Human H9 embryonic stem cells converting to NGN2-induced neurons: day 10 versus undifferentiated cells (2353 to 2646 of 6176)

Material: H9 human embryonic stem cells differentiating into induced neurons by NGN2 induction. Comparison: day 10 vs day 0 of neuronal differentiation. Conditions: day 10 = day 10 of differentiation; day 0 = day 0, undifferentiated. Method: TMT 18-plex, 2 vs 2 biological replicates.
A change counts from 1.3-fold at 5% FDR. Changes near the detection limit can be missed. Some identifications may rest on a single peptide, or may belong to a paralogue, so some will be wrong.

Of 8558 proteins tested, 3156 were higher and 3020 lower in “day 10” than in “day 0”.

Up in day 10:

| Gene name | Fold | Same direction in |
| --- | --- | --- |
| IDUA | 2.6× | 2/2 |
| CLYBL | 2.6× | 2/2 |
| PSMD9 | 2.6× | 2/2 |
| CDS2 | 2.6× | 2/2 |
| CASK | 2.6× | 2/2 |
| CCT6B | 2.6× | 2/2 |
| C6orf136 | 2.6× | 2/2 |
| ACTR1A | 2.6× | 2/2 |
| TTN | 2.6× | 2/2 |
| PRTFDC1 | 2.6× | 2/2 |
| MTHFD2L | 2.6× | 2/2 |
| NFATC4 | 2.6× | 2/2 |
| ATP8A2 | 2.6× | 2/2 |
| TGFBR1 | 2.6× | 2/2 |
| MYEF2 | 2.6× | 2/2 |
| TBCEL | 2.6× | 2/2 |
| MT-ND6 | 2.6× | 2/2 |
| KLC2 | 2.6× | 2/2 |
| FMR1 | 2.6× | 2/2 |
| TRAK2 | 2.6× | 2/2 |
| FLYWCH1 | 2.6× | 2/2 |
| VHL | 2.6× | 2/2 |
| ALDH2 | 2.6× | 2/2 |
| PCDHB14 | 2.6× | 2/2 |
| XIRP1 | 2.6× | 2/2 |
| NAALAD2 | 2.6× | 2/2 |
| RHOC | 2.6× | 2/2 |
| RUFY2 | 2.6× | 2/2 |
| ATP6V1H | 2.6× | 2/2 |
| CUEDC1 | 2.6× | 2/2 |
| ECI1 | 2.6× | 2/2 |
| KIFAP3 | 2.6× | 2/2 |
| CA3 | 2.6× | 2/2 |
| HTRA2 | 2.6× | 2/2 |
| WASF3 | 2.6× | 2/2 |
| KIAA1549 | 2.6× | 2/2 |
| NKIRAS2 | 2.6× | 2/2 |
| FERRY3 | 2.6× | 2/2 |
| THNSL1 | 2.6× | 2/2 |
| ZSCAN20 | 2.6× | 2/2 |
| HOMEZ | 2.6× | 2/2 |
| LPIN3 | 2.6× | 2/2 |
| ARHGAP33 | 2.6× | 2/2 |
| SCMH1 | 2.6× | 2/2 |
| BPNT1 | 2.6× | 2/2 |
| ARHGEF10L | 2.6× | 2/2 |
| MTCL2 | 2.6× | 2/2 |
| MAPDA | 2.6× | 2/2 |
| MPC2 | 2.6× | 2/2 |
| NDUFA11 | 2.6× | 2/2 |
| KLHL23 | 2.6× | 2/2 |
| ZNF658 | 2.6× | 2/2 |
| CHMP3 | 2.6× | 2/2 |
| STAM | 2.6× | 2/2 |
| FAM20C | 2.6× | 2/2 |
| ELAC1 | 2.6× | 2/2 |
| RNASEL | 2.6× | 2/2 |
| AKR7A2 | 2.6× | 2/2 |
| KDELR1 | 2.6× | 2/2 |
| RAB4A | 2.5× | 2/2 |
| PLCB4 | 2.5× | 2/2 |
| KIF19 | 2.5× | 2/2 |
| RAB3D | 2.5× | 2/2 |
| HABP4 | 2.5× | 2/2 |
| ADCY6 | 2.5× | 2/2 |
| DCAF5 | 2.5× | 2/2 |
| PPT2 | 2.5× | 2/2 |
| MOCS2 | 2.5× | 2/2 |
| TLNRD1 | 2.5× | 2/2 |
| GGT7 | 2.5× | 2/2 |
| GNPTG | 2.5× | 2/2 |
| PIK3R1 | 2.5× | 2/2 |
| NPTX2 | 2.5× | 2/2 |
| SNAPIN | 2.5× | 2/2 |
| NR2F6 | 2.5× | 2/2 |
| DAZAP2 | 2.5× | 2/2 |
| UNC13B | 2.5× | 2/2 |
| QPRT | 2.5× | 2/2 |
| USP47 | 2.5× | 2/2 |
| HMGCL | 2.5× | 2/2 |
| FN3K | 2.5× | 2/2 |
| DES | 2.5× | 2/2 |
| SNX29 | 2.5× | 2/2 |
| GSK3B | 2.5× | 2/2 |
| NKIRAS1 | 2.5× | 2/2 |
| TIGD2 | 2.5× | 2/2 |
| TGFBRAP1 | 2.5× | 2/2 |
| GFRA1 | 2.5× | 2/2 |
| HDHD2 | 2.5× | 2/2 |
| GPHN | 2.5× | 2/2 |
| CDKN1C | 2.5× | 2/2 |
| SESN2 | 2.5× | 2/2 |
| PEX5L | 2.5× | 2/2 |
| BLOC1S3 | 2.5× | 2/2 |
| DMAC2L | 2.5× | 2/2 |
| WIPI1 | 2.5× | 2/2 |
| PHACTR1 | 2.5× | 2/2 |
| NFKBIE | 2.5× | 2/2 |
| FAM107B | 2.5× | 2/2 |
| STK38 | 2.5× | 2/2 |
| KLHL29 | 2.5× | 2/2 |
| NENF | 2.5× | 2/2 |
| ATP5F1E | 2.5× | 2/2 |
| OGA | 2.5× | 2/2 |
| RAPH1 | 2.5× | 2/2 |
| CCDC90B | 2.5× | 2/2 |
| GALNS | 2.5× | 2/2 |
| R3HDM2 | 2.5× | 2/2 |
| ATP1A4 | 2.5× | 2/2 |
| LTBP4 | 2.5× | 2/2 |
| CDC42EP4 | 2.5× | 2/2 |
| RAB11FIP2 | 2.5× | 2/2 |
| S100A13 | 2.5× | 2/2 |
| MAP1B | 2.5× | 2/2 |
| ZNF148 | 2.5× | 2/2 |
| CCDC88A | 2.5× | 2/2 |
| MINDY3 | 2.5× | 2/2 |
| MT-ND1 | 2.5× | 2/2 |
| CILP2 | 2.5× | 2/2 |
| ARL6IP5 | 2.5× | 2/2 |
| CYRIA | 2.5× | 2/2 |
| ZNF445 | 2.5× | 2/2 |
| STAM2 | 2.5× | 2/2 |
| DGKD | 2.5× | 2/2 |
| DNM2 | 2.5× | 2/2 |
| LAMA5 | 2.5× | 2/2 |
| DOCK7 | 2.5× | 2/2 |
| ACADS | 2.5× | 2/2 |
| PDE6D | 2.5× | 2/2 |
| MAP2K5 | 2.5× | 2/2 |
| CNNM4 | 2.4× | 2/2 |
| YTHDC1 | 2.4× | 2/2 |
| TGM2 | 2.4× | 2/2 |
| PDZRN3 | 2.4× | 2/2 |
| IPO13 | 2.4× | 2/2 |
| SOAT1 | 2.4× | 2/2 |
| FPGT | 2.4× | 2/2 |
| CEP68 | 2.4× | 2/2 |
| DAP | 2.4× | 2/2 |
| C9orf40 | 2.4× | 2/2 |
| CAPN5 | 2.4× | 2/2 |
| GSN | 2.4× | 2/2 |
| UVRAG | 2.4× | 2/2 |
| SARS1 | 2.4× | 2/2 |
| FZD3 | 2.4× | 2/2 |
| RPLP1 | 2.4× | 2/2 |
| RPS6KA2 | 2.4× | 2/2 |

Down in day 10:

| Gene name | Fold | Same direction in |
| --- | --- | --- |
| KANSL2 | 2.4× | 2/2 |
| FADD | 2.4× | 2/2 |
| NFATC2IP | 2.4× | 2/2 |
| ASF1B | 2.4× | 2/2 |
| PPP1R13B | 2.4× | 2/2 |
| PRRC2C | 2.4× | 2/2 |
| LEMD3 | 2.4× | 2/2 |
| RPL23A | 2.4× | 2/2 |
| RITA1 | 2.4× | 2/2 |
| EFEMP1 | 2.4× | 2/2 |
| THUMPD2 | 2.4× | 2/2 |
| UBE3D | 2.4× | 2/2 |
| NR2C2AP | 2.4× | 2/2 |
| LDHA | 2.4× | 2/2 |
| PITPNC1 | 2.4× | 2/2 |
| DDX31 | 2.3× | 2/2 |
| RNF2 | 2.3× | 2/2 |
| GK5 | 2.3× | 2/2 |
| MTBP | 2.3× | 2/2 |
| MYH9 | 2.3× | 2/2 |
| KIAA0586 | 2.3× | 2/2 |
| DALRD3 | 2.3× | 2/2 |
| ATG2A | 2.3× | 2/2 |
| RACGAP1 | 2.3× | 2/2 |
| NOP53 | 2.3× | 2/2 |
| TAF1B | 2.3× | 2/2 |
| CHD2 | 2.3× | 2/2 |
| TMEM161A | 2.3× | 2/2 |
| ZNF100 | 2.3× | 2/2 |
| PARD6G | 2.3× | 2/2 |
| TAF1A | 2.3× | 2/2 |
| RPL6 | 2.3× | 2/2 |
| ITPK1 | 2.3× | 2/2 |
| STYX | 2.3× | 2/2 |
| PCGF6 | 2.3× | 2/2 |
| NUP85 | 2.3× | 2/2 |
| MAGEE1 | 2.3× | 2/2 |
| TRAIP | 2.3× | 2/2 |
| WWP2 | 2.3× | 2/2 |
| DENND11 | 2.3× | 2/2 |
| RIOK2 | 2.3× | 2/2 |
| TRMT112 | 2.3× | 2/2 |
| UBR5 | 2.3× | 2/2 |
| MMP14 | 2.3× | 2/2 |
| MOCS1 | 2.3× | 2/2 |
| TRIM56 | 2.3× | 2/2 |
| PI4K2B | 2.3× | 2/2 |
| RPL35A | 2.3× | 2/2 |
| KIN | 2.3× | 2/2 |
| SEPHS1 | 2.3× | 2/2 |
| OMA1 | 2.3× | 2/2 |
| GEMIN6 | 2.3× | 2/2 |
| RPL7A | 2.3× | 2/2 |
| RCN3 | 2.3× | 2/2 |
| DDX41 | 2.3× | 2/2 |
| PSIP1 | 2.3× | 2/2 |
| CCND1 | 2.3× | 2/2 |
| TWNK | 2.3× | 2/2 |
| SLC35F2 | 2.3× | 2/2 |
| FAM199X | 2.3× | 2/2 |
| HTRA1 | 2.3× | 2/2 |
| ATP1B3 | 2.3× | 2/2 |
| PIK3CD | 2.3× | 2/2 |
| ZNF620 | 2.3× | 2/2 |
| CCNL1 | 2.3× | 2/2 |
| PIK3C2A | 2.3× | 2/2 |
| NME2 | 2.3× | 2/2 |
| SHC1 | 2.3× | 2/2 |
| GTSE1 | 2.3× | 2/2 |
| METTL17 | 2.3× | 2/2 |
| CEP57 | 2.3× | 2/2 |
| RBM39 | 2.3× | 2/2 |
| SLC20A1 | 2.3× | 2/2 |
| QPCTL | 2.3× | 2/2 |
| SNAPC1 | 2.3× | 2/2 |
| TJAP1 | 2.3× | 2/2 |
| ARMCX1 | 2.3× | 2/2 |
| RPS23 | 2.3× | 2/2 |
| BOK | 2.3× | 2/2 |
| EPS8L2 | 2.3× | 2/2 |
| CLSTN1 | 2.3× | 2/2 |
| MAPKAPK3 | 2.3× | 2/2 |
| ATF7IP | 2.3× | 2/2 |
| FRG1 | 2.3× | 2/2 |
| ZNF451 | 2.3× | 2/2 |
| GTF2H4 | 2.3× | 2/2 |
| CALB1 | 2.3× | 2/2 |
| HIF1A | 2.3× | 2/2 |
| MAP2K1 | 2.3× | 2/2 |
| DNASE2 | 2.3× | 2/2 |
| OCIAD2 | 2.3× | 2/2 |
| ANKZF1 | 2.3× | 2/2 |
| WDR59 | 2.3× | 2/2 |
| GPT2 | 2.3× | 2/2 |
| RPL34 | 2.3× | 2/2 |
| TRMT12 | 2.3× | 2/2 |
| MAZ | 2.3× | 2/2 |
| ARMC6 | 2.3× | 2/2 |
| SLC7A1 | 2.3× | 2/2 |
| FAM3C | 2.3× | 2/2 |
| NCAPG | 2.3× | 2/2 |
| SUB1 | 2.3× | 2/2 |
| ALDOA | 2.3× | 2/2 |
| ZNF607 | 2.3× | 2/2 |
| CCNH | 2.3× | 2/2 |
| SLC45A4 | 2.3× | 2/2 |
| CWF19L2 | 2.3× | 2/2 |
| EIF3G | 2.3× | 2/2 |
| ECE1 | 2.3× | 2/2 |
| FCGRT | 2.3× | 2/2 |
| INTU | 2.3× | 2/2 |
| NLE1 | 2.3× | 2/2 |
| FIRRM | 2.3× | 2/2 |
| BCOR | 2.3× | 2/2 |
| PFN1 | 2.3× | 2/2 |
| MIER1 | 2.2× | 2/2 |
| LRRN2 | 2.2× | 2/2 |
| RIDA | 2.2× | 2/2 |
| RPL17 | 2.2× | 2/2 |
| GALNT1 | 2.2× | 2/2 |
| STAT3 | 2.2× | 2/2 |
| SCARB1 | 2.2× | 2/2 |
| LRRC42 | 2.2× | 2/2 |
| PDIK1L | 2.2× | 2/2 |
| RIMKLB | 2.2× | 2/2 |
| S100PBP | 2.2× | 2/2 |
| MCM3 | 2.2× | 2/2 |
| TMA16 | 2.2× | 2/2 |
| POLD1 | 2.2× | 2/2 |
| PSMG3 | 2.2× | 2/2 |
| MNAT1 | 2.2× | 2/2 |
| SPART | 2.2× | 2/2 |
| GATAD1 | 2.2× | 2/2 |
| IPPK | 2.2× | 2/2 |
| UBE2G1 | 2.2× | 2/2 |
| ATG4C | 2.2× | 2/2 |
| ZNF598 | 2.2× | 2/2 |
| WDR53 | 2.2× | 2/2 |
| DOCK4 | 2.2× | 2/2 |
| RPL31 | 2.2× | 2/2 |
| LSM14B | 2.2× | 2/2 |
| GOLM1 | 2.2× | 2/2 |
| CCDC152 | 2.2× | 2/2 |
| ETF1 | 2.2× | 2/2 |
| TRIM24 | 2.2× | 2/2 |
| RNF10 | 2.2× | 2/2 |
| ACSM3 | 2.2× | 2/2 |